# rph Ribonuclease PH in Pseudomonas putida [Q88C89]

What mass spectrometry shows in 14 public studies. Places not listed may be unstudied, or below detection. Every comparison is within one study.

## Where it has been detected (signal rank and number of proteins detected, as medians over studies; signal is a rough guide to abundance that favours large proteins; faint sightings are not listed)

* cultured cells  #1100 of 2000 (14 studies, middle half 1000 to 1200)

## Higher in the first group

* L-malate added to D-alanine vs D-alanine alone, in engineered Pseudomonas putida KT2440 strain grown in M9 minimal medium: 1.5-fold (n=3)
* gacA E197K and fabB L77P double mutant vs parental strain, both grown in 100 mM acetate, in genome-reduced Pseudomonas putida KT2440 SEM1.4 cells grown on acetate minimal medium: 1.7-fold (n=4)

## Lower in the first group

* acetate vs glucose as carbon source, in Pseudomonas putida KT2440 wild-type strain cultures: 1.9-fold (n=3)